== PA14_16370 Putative membrane protein, Pseudomonas aeruginosa ==

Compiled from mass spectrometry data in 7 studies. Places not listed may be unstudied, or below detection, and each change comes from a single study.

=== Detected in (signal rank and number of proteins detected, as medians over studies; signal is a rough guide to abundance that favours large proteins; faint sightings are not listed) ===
cultured cells: rank 500 of 2600 (6 studies, 240 to 1700)
pellicle biofilm: rank 640 of 1800 (1 study)

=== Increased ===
10 µM calprotectin vs untreated — Pseudomonas aeruginosa PA14 cells grown in metal-replete chemically defined medium — 1.5× (n=5)

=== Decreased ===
nutrient-replete growth vs 48 h nitrogen starvation — Pseudomonas aeruginosa UCBPP-PA14 cells in MOPS minimal medium — 8.7× (n=4)
3 h vs 1 h of growth — Pseudomonas aeruginosa PA14 liquid cultures — 2.3× (n=4)